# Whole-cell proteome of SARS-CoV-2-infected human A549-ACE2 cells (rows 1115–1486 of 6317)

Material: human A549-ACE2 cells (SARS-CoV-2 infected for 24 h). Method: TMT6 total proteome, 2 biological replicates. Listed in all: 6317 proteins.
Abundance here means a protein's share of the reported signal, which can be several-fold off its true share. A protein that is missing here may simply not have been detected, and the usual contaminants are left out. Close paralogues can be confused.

1115. TSR1 – Pre-rRNA-processing protein TSR1 homolog  0.023%
1116. IDH3A – Isocitrate dehydrogenase [NAD] subunit alpha, mitochondrial  0.023%
1117. MRPS5 – Small ribosomal subunit protein uS5m  0.023%
1118. EPS15L1 – Epidermal growth factor receptor substrate 15-like 1  0.023%
1119. UBE3A – Ubiquitin-protein ligase E3A  0.023%
1120. NOC2L – Nucleolar complex protein 2 homolog  0.023%
1121. PDCD10 – Programmed cell death protein 10  0.023%
1122. PDHB – Pyruvate dehydrogenase E1 component subunit beta, mitochondrial  0.023%
1123. REEP5 – Receptor expression-enhancing protein 5  0.023%
1124. DDX39B – Spliceosome RNA helicase DDX39B  0.023%
1125. PPA1 – Inorganic pyrophosphatase  0.023%
1126. SUCLA2 – Succinate--CoA ligase  0.023%
1127. POLR1B – DNA-directed RNA polymerase I subunit RPA2  0.023%
1128. SAP18 – Histone deacetylase complex subunit SAP18  0.023%
1129. PSMA5 – Proteasome subunit alpha type-5  0.023%
1130. S100A6 – Protein S100-A6  0.023%
1131. METAP2 – Methionine aminopeptidase 2  0.023%
1132. PPP6R3 – Serine/threonine-protein phosphatase 6 regulatory subunit 3  0.023%
1133. PCBP1 – Poly(rC)-binding protein 1  0.023%
1134. AP1G1 – AP-1 complex subunit gamma-1  0.023%
1135. SKIC3 – Superkiller complex protein 3  0.023%
1136. TRMT1L – tRNA (guanine(27)-N(2))-dimethyltransferase  0.023%
1137. EPS8 – Epidermal growth factor receptor kinase substrate 8  0.023%
1138. HBS1L – HBS1-like protein  0.023%
1139. CHMP1B – Charged multivesicular body protein 1b  0.023%
1140. ARPC5 – Actin-related protein 2/3 complex subunit 5  0.023%
1141. SMARCA2 – SWI/SNF-related matrix-associated actin-dependent regulator of chromatin subfamily A member 2  0.023%
1142. POLDIP3 – Polymerase delta-interacting protein 3  0.023%
1143. LACTB – Serine beta-lactamase-like protein LACTB, mitochondrial  0.023%
1144. JUP – Junction plakoglobin  0.023%
1145. PPA2 – Inorganic diphosphatase  0.023%
1146. CPSF1 – Cleavage and polyadenylation specificity factor subunit 1  0.023%
1147. SEC63 – Translocation protein SEC63 homolog  0.023%
1148. PDXDC1 – Pyridoxal-dependent decarboxylase domain-containing protein 1  0.023%
1149. NDUFA9 – NADH dehydrogenase [ubiquinone] 1 alpha subcomplex subunit 9, mitochondrial  0.023%
1150. SPECC1 – Cytospin-B  0.023%
1151. ACSL3 – Fatty acid CoA ligase Acsl3  0.023%
1152. DIS3 – Exosome complex exonuclease RRP44  0.023%
1153. C11orf98 – Uncharacterized protein C11orf98  0.023%
1154. ABCC3 – ATP-binding cassette sub-family C member 3  0.023%
1155. KDM3B – Lysine-specific demethylase 3B  0.023%
1156. HM13 – Signal peptide peptidase  0.023%
1157. DNAJB12 – DnaJ (Hsp40) homolog, subfamily B, member 12, isoform CRA_c  0.023%
1158. ADK – Adenosine kinase  0.023%
1159. C11orf58 – Small acidic protein  0.023%
1160. CYRIB – CYFIP-related Rac1 interactor B  0.023%
1161. VPS26A – Vacuolar protein sorting-associated protein 26A  0.023%
1162. RAB3GAP2 – Rab3 GTPase-activating protein non-catalytic subunit  0.023%
1163. TATDN1 – Deoxyribonuclease TATDN1  0.023%
1164. PTCD3 – Small ribosomal subunit protein mS39  0.023%
1165. MTHFD2 – Bifunctional methylenetetrahydrofolate dehydrogenase/cyclohydrolase, mitochondrial  0.023%
1166. UQCRC1 – Cytochrome b-c1 complex subunit 1, mitochondrial  0.022%
1167. CHMP1A – Charged multivesicular body protein 1a  0.022%
1168. HMOX1 – Heme oxygenase 1  0.022%
1169. OGT – UDP-N-acetylglucosamine--peptide N-acetylglucosaminyltransferase 110 kDa subunit  0.022%
1170. IDH3B – Isocitrate dehydrogenase  0.022%
1171. GLRX3 – Glutaredoxin-3  0.022%
1172. HLTF – Helicase-like transcription factor  0.022%
1173. RFC2 – Replication factor C subunit 2  0.022%
1174. DNAJC9 – DnaJ homolog subfamily C member 9  0.022%
1175. SRPRA – Signal recognition particle receptor subunit alpha  0.022%
1176. MRPL3 – 39S ribosomal protein L3, mitochondrial  0.022%
1177. NCAPH – Condensin complex subunit 2  0.022%
1178. UBE2M – NEDD8-conjugating enzyme Ubc12  0.022%
1179. ANAPC1 – Anaphase-promoting complex subunit 1  0.022%
1180. POP1 – Ribonucleases P/MRP protein subunit POP1  0.022%
1181. UFL1 – E3 UFM1-protein ligase 1  0.022%
1182. LACTB2 – Endoribonuclease LACTB2  0.022%
1183. SLC25A13 – Electrogenic aspartate/glutamate antiporter SLC25A13, mitochondrial  0.022%
1184. RBM12B – RNA-binding protein 12B  0.022%
1185. RPS21 – Small ribosomal subunit protein eS21  0.022%
1186. PSME1 – Proteasome activator complex subunit 1  0.022%
1187. SRC – Proto-oncogene tyrosine-protein kinase Src  0.022%
1188. NIT2 – Omega-amidase NIT2  0.022%
1189. TMED7 – Transmembrane emp24 domain-containing protein 7  0.022%
1190. PAFAH1B1 – Platelet-activating factor acetylhydrolase IB subunit alpha  0.022%
1191. FECH – Ferrochelatase, mitochondrial  0.022%
1192. MAD1L1 – Mitotic spindle assembly checkpoint protein MAD1  0.022%
1193. ZC3H13 – Zinc finger CCCH domain-containing protein 13  0.022%
1194. ANKLE2 – Ankyrin repeat and LEM domain-containing protein 2  0.022%
1195. PTPN12 – Tyrosine-protein phosphatase non-receptor type 12  0.022%
1196. PRRC1 – Protein PRRC1  0.022%
1197. HSPA14 – Heat shock 70 kDa protein 14  0.022%
1198. KPNA1 – Importin subunit alpha-5  0.022%
1199. DDX41 – Probable ATP-dependent RNA helicase DDX41  0.022%
1200. SMU1 – WD40 repeat-containing protein SMU1  0.022%
1201. PEBP1 – Phosphatidylethanolamine-binding protein 1  0.022%
1202. PCK2 – Phosphoenolpyruvate carboxykinase [GTP], mitochondrial  0.022%
1203. COPS4 – COP9 signalosome complex subunit 4  0.022%
1204. HNRNPDL – Heterogeneous nuclear ribonucleoprotein D-like  0.022%
1205. TMTC3 – Protein O-mannosyl-transferase TMTC3  0.022%
1206. H1-3 – Histone H1.3  0.022%
1207. NOP56 – Nucleolar protein 56  0.022%
1208. RAB3GAP1 – Rab3 GTPase-activating protein catalytic subunit  0.022%
1209. PREP – Prolyl endopeptidase  0.022%
1210. PTGES2 – Prostaglandin E synthase 2  0.022%
1211. ANKFY1 – Rabankyrin-5  0.022%
1212. EIF3J – Eukaryotic translation initiation factor 3 subunit J  0.022%
1213. PRP4K – Serine/threonine-protein kinase PRP4 homolog  0.022%
1214. POLR3A – DNA-directed RNA polymerase III subunit RPC1  0.022%
1215. HSPBP1 – Hsp70-binding protein 1  0.022%
1216. THOC1 – THO complex subunit 1  0.022%
1217. GNA13 – Guanine nucleotide-binding protein subunit alpha-13  0.022%
1218. ANLN – Anillin  0.022%
1219. ME2 – Malic enzyme  0.022%
1220. COX6C – Cytochrome c oxidase subunit 6C  0.022%
1221. TBL2 – Transducin beta-like protein 2  0.022%
1222. MSI2 – RNA-binding protein Musashi homolog 2  0.021%
1223. NCLN – BOS complex subunit NCLN  0.021%
1224. PCCA – Propionyl-CoA carboxylase alpha chain, mitochondrial  0.021%
1225. AP2A2 – AP-2 complex subunit alpha-2  0.021%
1226. PIK3C2A – Phosphatidylinositol 4-phosphate 3-kinase C2 domain-containing subunit alpha  0.021%
1227. SCAF11 – Protein SCAF11  0.021%
1228. KIF15 – Kinesin-like protein KIF15  0.021%
1229. CLPX – ATP-dependent clpX-like chaperone, mitochondrial  0.021%
1230. ACTL6A – Actin-like protein 6A  0.021%
1231. MCCC2 – Methylcrotonoyl-CoA carboxylase beta chain, mitochondrial  0.021%
1232. GDI1 – Rab GDP dissociation inhibitor alpha  0.021%
1233. SUGT1 – Protein SGT1 homolog  0.021%
1234. PPP6C – Serine/threonine-protein phosphatase 6 catalytic subunit  0.021%
1235. TSNAX – Translin-associated protein X  0.021%
1236. SLIRP – SRA stem-loop-interacting RNA-binding protein, mitochondrial  0.021%
1237. LAP3 – Cytosol aminopeptidase  0.021%
1238. RAB34 – Ras-related protein Rab-34, isoform NARR  0.021%
1239. WDR44 – WD repeat-containing protein 44  0.021%
1240. TBCA – Tubulin-specific chaperone A  0.021%
1241. MYO1E – Unconventional myosin-Ie  0.021%
1242. RBM17 – Splicing factor 45  0.021%
1243. CUL5 – Cullin-5  0.021%
1244. RAD23B – UV excision repair protein RAD23 homolog B  0.021%
1245. PALS2 – Protein PALS2  0.021%
1246. PITPNB – Phosphatidylinositol transfer protein beta isoform  0.021%
1247. STRN – Striatin  0.021%
1248. PUS7 – Pseudouridylate synthase 7 homolog  0.021%
1249. CCDC88A – Girdin  0.021%
1250. CCDC47 – PAT complex subunit CCDC47  0.021%
1251. KLC2 – Kinesin light chain 2  0.021%
1252. ACBD3 – Golgi resident protein GCP60  0.021%
1253. TACC1 – Transforming acidic coiled-coil-containing protein 1  0.021%
1254. WASF2 – Actin-binding protein WASF2  0.021%
1255. DYNC1LI2 – Cytoplasmic dynein 1 light intermediate chain 2  0.021%
1256. OPTN – Optineurin  0.021%
1257. PLA2G4A – Cytosolic phospholipase A2  0.021%
1258. P4HA1 – Prolyl 4-hydroxylase subunit alpha-1  0.021%
1259. REXO4 – RNA exonuclease 4  0.021%
1260. TSG101 – Tumor susceptibility gene 101 protein  0.021%
1261. MAP2K1 – Dual specificity mitogen-activated protein kinase kinase 1  0.021%
1262. EFL1 – Elongation factor-like GTPase 1  0.021%
1263. PTGFRN – Prostaglandin F2 receptor negative regulator  0.021%
1264. OCRL – Inositol polyphosphate 5-phosphatase OCRL  0.021%
1265. MIA2 – Melanoma inhibitory activity protein 2  0.021%
1266. CDK12 – Cyclin-dependent kinase 12  0.021%
1267. CCDC124 – Coiled-coil domain-containing protein 124  0.021%
1268. RPL34 – Large ribosomal subunit protein eL34  0.021%
1269. LARP4 – La-related protein 4  0.021%
1270. PES1 – Pescadillo homolog  0.021%
1271. SPATS2L – SPATS2-like protein  0.021%
1272. PBK – Lymphokine-activated killer T-cell-originated protein kinase  0.021%
1273. FAM91A1 – Protein FAM91A1  0.021%
1274. NT5C2 – Cytosolic purine 5'-nucleotidase  0.021%
1275. PAF1 – RNA polymerase II-associated factor 1 homolog  0.021%
1276. RPL37 – Ribosomal protein L37  0.021%
1277. FXR1 – RNA-binding protein FXR1  0.021%
1278. NIFK – MKI67 FHA domain-interacting nucleolar phosphoprotein  0.021%
1279. RPS6KA3 – Non-specific serine/threonine protein kinase  0.021%
1280. SH3PXD2B – SH3 and PX domain-containing protein 2B  0.021%
1281. EHBP1L1 – EH domain-binding protein 1-like protein 1  0.021%
1282. NDUFS3 – NADH dehydrogenase [ubiquinone] iron-sulfur protein 3, mitochondrial  0.021%
1283. NXF1 – Nuclear RNA export factor 1  0.021%
1284. DDX50 – ATP-dependent RNA helicase DDX50  0.021%
1285. PLEKHA6 – Pleckstrin homology domain-containing family A member 6  0.021%
1286. PAIP1 – Polyadenylate-binding protein-interacting protein 1  0.021%
1287. MRPL37 – Large ribosomal subunit protein mL37  0.021%
1288. CSGALNACT1 – Chondroitin sulfate N-acetylgalactosaminyltransferase 1  0.021%
1289. MRPL39 – Large ribosomal subunit protein mL39  0.02%
1290. SMNDC1 – Survival of motor neuron-related-splicing factor 30  0.02%
1291. PECR – Peroxisomal trans-2-enoyl-CoA reductase  0.02%
1292. UBR5 – E3 ubiquitin-protein ligase UBR5  0.02%
1293. DNAJB1 – DnaJ homolog subfamily B member 1  0.02%
1294. NUP85 – Nuclear pore complex protein Nup85  0.02%
1295. PSMD5 – 26S proteasome non-ATPase regulatory subunit 5  0.02%
1296. PSME4 – Proteasome activator complex subunit 4  0.02%
1297. STAT3 – Signal transducer and activator of transcription 3  0.02%
1298. NUFIP2 – FMR1-interacting protein NUFIP2  0.02%
1299. HIP1 – Huntingtin-interacting protein 1  0.02%
1300. NT5DC1 – 5'-nucleotidase domain-containing protein 1  0.02%
1301. ZC3H14 – Zinc finger CCCH domain-containing protein 14  0.02%
1302. GGT1 – Glutathione hydrolase 1 proenzyme  0.02%
1303. UTP25 – U3 small nucleolar RNA-associated protein 25 homolog  0.02%
1304. SNRPA – U1 small nuclear ribonucleoprotein A  0.02%
1305. SEC61B – Protein transport protein Sec61 subunit beta  0.02%
1306. GNPDA1 – Glucosamine-6-phosphate deaminase 1  0.02%
1307. LUC7L3 – Luc7-like protein 3  0.02%
1308. CERT1 – Ceramide transfer protein  0.02%
1309. NANS – N-acetylneuraminate-9-phosphate synthase  0.02%
1310. RNMT – mRNA cap guanine-N(7) methyltransferase  0.02%
1311. RPL28 – Large ribosomal subunit protein eL28  0.02%
1312. MT-CO2 – Cytochrome c oxidase subunit 2  0.02%
1313. MRPL38 – Large ribosomal subunit protein mL38  0.02%
1314. NAE1 – NEDD8-activating enzyme E1 regulatory subunit  0.02%
1315. ARFGAP1 – ADP-ribosylation factor GTPase-activating protein 1  0.02%
1316. PAPSS1 – Bifunctional 3'-phosphoadenosine 5'-phosphosulfate synthase 1  0.02%
1317. DYNC1LI1 – Cytoplasmic dynein 1 light intermediate chain 1  0.02%
1318. SEC24C – Protein transport protein Sec24C  0.02%
1319. TMX1 – Thioredoxin-related transmembrane protein 1  0.02%
1320. DNAJA1 – DnaJ homolog subfamily A member 1  0.02%
1321. ATP6V1E1 – V-type proton ATPase subunit E 1  0.02%
1322. MRPL11 – Large ribosomal subunit protein uL11m  0.02%
1323. CPSF7 – Cleavage and polyadenylation specificity factor subunit 7  0.02%
1324. VAPB – Vesicle-associated membrane protein-associated protein B/C  0.02%
1325. SUSD2 – Sushi domain-containing protein 2  0.02%
1326. RNH1 – Ribonuclease inhibitor  0.02%
1327. HEXB – Beta-hexosaminidase subunit beta  0.02%
1328. GTF2F1 – General transcription factor IIF subunit 1  0.02%
1329. DNAJC3 – DnaJ homolog subfamily C member 3  0.02%
1330. DNTTIP2 – Deoxynucleotidyltransferase terminal-interacting protein 2  0.02%
1331. NBN – Nibrin  0.02%
1332. CRNKL1 – Crooked neck-like protein 1  0.02%
1333. EHD2 – EH domain-containing protein 2  0.02%
1334. WDR12 – Ribosome biogenesis protein WDR12  0.02%
1335. SSRP1 – FACT complex subunit SSRP1  0.02%
1336. ERCC6L – DNA excision repair protein ERCC-6-like  0.02%
1337. ATP5IF1 – ATPase inhibitor, mitochondrial  0.02%
1338. ERP29 – Endoplasmic reticulum resident protein 29  0.02%
1339. LUZP1 – Leucine zipper protein 1  0.02%
1340. IMPA1 – Inositol monophosphatase 1  0.02%
1341. SCAMP3 – Secretory carrier-associated membrane protein 3  0.02%
1342. ARHGAP35 – Rho GTPase-activating protein 35  0.02%
1343. AKR1A1 – Aldo-keto reductase family 1 member A1  0.02%
1344. NUP50 – Nuclear pore complex protein Nup50  0.02%
1345. ADSL – Adenylosuccinate lyase  0.02%
1346. CAV1 – Caveolin-1  0.02%
1347. GSN – Gelsolin  0.02%
1348. TNPO1 – Transportin-1  0.02%
1349. GALNT7 – N-acetylgalactosaminyltransferase 7  0.02%
1350. BICC1 – Protein bicaudal C homolog 1  0.02%
1351. YME1L1 – ATP-dependent zinc metalloprotease YME1L1  0.02%
1352. TWF2 – Twinfilin-2  0.02%
1353. ILK – 59 kDa serine/threonine-protein kinase  0.02%
1354. SRRM1 – Serine/arginine repetitive matrix protein 1  0.02%
1355. CLIP2 – CAP-Gly domain-containing linker protein 2  0.02%
1356. CHMP2A – Charged multivesicular body protein 2a  0.019%
1357. SH3KBP1 – SH3 domain-containing kinase-binding protein 1  0.019%
1358. MYO15B – Unconventional myosin-XVB  0.019%
1359. AP3D1 – AP-3 complex subunit delta-1  0.019%
1360. RBBP6 – E3 ubiquitin-protein ligase RBBP6  0.019%
1361. MRPS27 – 28S ribosomal protein S27, mitochondrial  0.019%
1362. GTF2F2 – General transcription factor IIF subunit 2  0.019%
1363. PPP1R10 – Serine/threonine-protein phosphatase 1 regulatory subunit 10  0.019%
1364. FXR2 – RNA-binding protein FXR2  0.019%
1365. SETD3 – Actin-histidine N-methyltransferase  0.019%
1366. WDR43 – WD repeat-containing protein 43  0.019%
1367. CARM1 – Histone-arginine methyltransferase CARM1  0.019%
1368. SPART – Spartin  0.019%
1369. RAB2A – Ras-related protein Rab-2A  0.019%
1370. RCC1 – Regulator of chromosome condensation  0.019%
1371. CYC1 – Cytochrome c1, heme protein, mitochondrial  0.019%
1372. PTPN23 – Tyrosine-protein phosphatase non-receptor type 23  0.019%
1373. ERGIC1 – Endoplasmic reticulum-Golgi intermediate compartment protein 1  0.019%
1374. RAB1B – Ras-related protein Rab-1B  0.019%
1375. MRPL1 – Large ribosomal subunit protein uL1m  0.019%
1376. ERBIN – Erbin  0.019%
1377. RPS7 – Small ribosomal subunit protein eS7  0.019%
1378. SUCLG1 – Succinate--CoA ligase [ADP/GDP-forming] subunit alpha, mitochondrial  0.019%
1379. USP24 – Ubiquitin carboxyl-terminal hydrolase 24  0.019%
1380. CDK1 – Cell division cycle 2, G1 to S and G2 to M, isoform CRA_a  0.019%
1381. NAA25 – N-alpha-acetyltransferase 25, NatB auxiliary subunit  0.019%
1382. SIN3A – Paired amphipathic helix protein Sin3a  0.019%
1383. PLCB3 – 1-phosphatidylinositol 4,5-bisphosphate phosphodiesterase beta-3  0.019%
1384. AIMP2 – Aminoacyl tRNA synthase complex-interacting multifunctional protein 2  0.019%
1385. UCHL5 – Ubiquitin carboxyl-terminal hydrolase isozyme L5  0.019%
1386. MRPS2 – Small ribosomal subunit protein uS2m  0.019%
1387. WDR3 – WD repeat-containing protein 3  0.019%
1388. DCTN2 – Dynactin subunit 2  0.019%
1389. ZNF598 – RING-type E3 ubiquitin transferase  0.019%
1390. MANF – Mesencephalic astrocyte-derived neurotrophic factor  0.019%
1391. SEPTIN11 – Septin  0.019%
1392. SDF4 – 45 kDa calcium-binding protein  0.019%
1393. CAP2 – Adenylyl cyclase-associated protein  0.019%
1394. NDUFS2 – NADH dehydrogenase [ubiquinone] iron-sulfur protein 2, mitochondrial  0.019%
1395. DRG1 – Developmentally-regulated GTP-binding protein 1  0.019%
1396. BYSL – Bystin  0.019%
1397. GRSF1 – G-rich sequence factor 1  0.019%
1398. ESF1 – ESF1 homolog  0.019%
1399. FMNL1 – Formin-like protein 1  0.019%
1400. RRAS2 – Ras-related protein R-Ras2  0.019%
1401. CPPED1 – Serine/threonine-protein phosphatase CPPED1  0.019%
1402. ITGA6 – Integrin alpha-6  0.019%
1403. AP1M1 – AP-1 complex subunit mu-1  0.019%
1404. COPS3 – COP9 signalosome complex subunit 3  0.019%
1405. AMPD2 – AMP deaminase 2  0.019%
1406. CHAMP1 – Chromosome alignment-maintaining phosphoprotein 1  0.019%
1407. TM9SF3 – Transmembrane 9 superfamily member 3  0.019%
1408. ACAT2 – Acetyl-CoA acetyltransferase, cytosolic  0.019%
1409. CTNNBL1 – Beta-catenin-like protein 1  0.019%
1410. BOP1 – Ribosome biogenesis protein BOP1  0.019%
1411. NMD3 – 60S ribosomal export protein NMD3  0.019%
1412. GOLM1 – Golgi membrane protein 1  0.019%
1413. MAD2L1 – Mitotic spindle assembly checkpoint protein MAD2A  0.019%
1414. 3a – ORF3a protein from Severe acute respiratory syndrome coronavirus 2  0.019%
1415. TM9SF2 – Transmembrane 9 superfamily member 2  0.019%
1416. YKT6 – Synaptobrevin homolog YKT6  0.019%
1417. FOXK1 – Forkhead box protein K1  0.019%
1418. HELLS – Helicase, lymphoid-specific, isoform CRA_b  0.019%
1419. MRPL19 – Large ribosomal subunit protein bL19m  0.019%
1420. QNG1 – Queuosine 5'-phosphate N-glycosylase/hydrolase  0.019%
1421. ARPC4-TTLL3 – Actin-related protein 2/3 complex subunit 4  0.019%
1422. SIPA1L3 – Signal-induced proliferation-associated 1-like protein 3  0.019%
1423. TUBA4A – Tubulin alpha-4A chain  0.019%
1424. SPATS2 – Spermatogenesis-associated serine-rich protein 2  0.019%
1425. XPO5 – Exportin-5  0.019%
1426. G3BP2 – Ras GTPase-activating protein-binding protein 2  0.019%
1427. PAPSS2 – Bifunctional 3'-phosphoadenosine 5'-phosphosulfate synthase 2  0.019%
1428. PFDN2 – Prefoldin subunit 2  0.018%
1429. ARFGAP2 – ADP-ribosylation factor GTPase-activating protein 2  0.018%
1430. ADA – Adenosine deaminase  0.018%
1431. PKP3 – Plakophilin-3  0.018%
1432. CBX5 – Chromobox protein homolog 5  0.018%
1433. BAZ1A – Bromodomain adjacent to zinc finger domain protein 1A  0.018%
1434. PPP4R3A – Serine/threonine-protein phosphatase 4 regulatory subunit 3A  0.018%
1435. EARS2 – Glutamyl-tRNA synthetase  0.018%
1436. SUPV3L1 – ATP-dependent RNA helicase SUPV3L1, mitochondrial  0.018%
1437. RDH11 – Retinol dehydrogenase 11  0.018%
1438. SNX12 – Sorting nexin-12  0.018%
1439. SEH1L – Nucleoporin SEH1  0.018%
1440. FIP1L1 – Pre-mRNA 3'-end-processing factor FIP1  0.018%
1441. RRAS – Ras-related protein R-Ras  0.018%
1442. PSMD4 – 26S proteasome non-ATPase regulatory subunit 4  0.018%
1443. PSMB3 – Proteasome subunit beta type-3  0.018%
1444. UTP6 – U3 small nucleolar RNA-associated protein 6 homolog  0.018%
1445. WDR18 – WD repeat-containing protein 18  0.018%
1446. ELOA – Elongin-A  0.018%
1447. VWA8 – von Willebrand factor A domain-containing protein 8  0.018%
1448. RPF2 – Ribosome production factor 2 homolog  0.018%
1449. IPO9 – Importin-9  0.018%
1450. LANCL1 – Glutathione S-transferase LANCL1  0.018%
1451. PPME1 – Protein phosphatase methylesterase 1  0.018%
1452. NOL6 – Nucleolar protein 6  0.018%
1453. NIPSNAP1 – Protein NipSnap homolog 1  0.018%
1454. CNN2 – Calponin  0.018%
1455. ARF4 – ADP-ribosylation factor 4  0.018%
1456. FNBP4 – Formin-binding protein 4  0.018%
1457. OGA – Protein O-GlcNAcase  0.018%
1458. XAB2 – Pre-mRNA-splicing factor SYF1  0.018%
1459. PDPR – Pyruvate dehydrogenase phosphatase regulatory subunit, mitochondrial  0.018%
1460. DDX39A – ATP-dependent RNA helicase DDX39A  0.018%
1461. VIRMA – Protein virilizer homolog  0.018%
1462. PBDC1 – Protein PBDC1  0.018%
1463. POLR1E – DNA-directed RNA polymerase I subunit RPA49  0.018%
1464. NFKB2 – Nuclear factor NF-kappa-B p100 subunit  0.018%
1465. ATP13A1 – Endoplasmic reticulum transmembrane helix translocase  0.018%
1466. AKR7A2 – Aflatoxin B1 aldehyde reductase member 2  0.018%
1467. YTHDC2 – 3'-5' RNA helicase YTHDC2  0.018%
1468. PRPF31 – U4/U6 small nuclear ribonucleoprotein Prp31  0.018%
1469. TMED2 – Transmembrane emp24 domain-containing protein 2  0.018%
1470. SNRPB – Small nuclear ribonucleoprotein-associated proteins B and B'  0.018%
1471. PGAM5 – Serine/threonine-protein phosphatase PGAM5, mitochondrial  0.018%
1472. TRRAP – Transformation/transcription domain-associated protein  0.018%
1473. DHX16 – Pre-mRNA-splicing factor ATP-dependent RNA helicase DHX16  0.018%
1474. TOMM34 – Mitochondrial import receptor subunit TOM34  0.018%
1475. DDX20 – Probable ATP-dependent RNA helicase DDX20  0.018%
1476. BCCIP – BRCA2 and CDKN1A-interacting protein  0.018%
1477. CHTOP – Chromatin target of PRMT1 protein  0.018%
1478. RABEP1 – Rab GTPase-binding effector protein 1  0.018%
1479. SFXN1 – Sideroflexin-1  0.018%
1480. LARP7 – La-related protein 7  0.018%
1481. ANO6 – Anoctamin-6  0.018%
1482. POLR1A – DNA-directed RNA polymerase I subunit RPA1  0.018%
1483. PRPSAP2 – Phosphoribosyl pyrophosphate synthase-associated protein 2  0.018%
1484. ARGLU1 – Arginine and glutamate-rich protein 1  0.018%
1485. PSMD9 – 26S proteasome non-ATPase regulatory subunit 9  0.018%
1486. DDX52 – Probable ATP-dependent RNA helicase DDX52  0.018%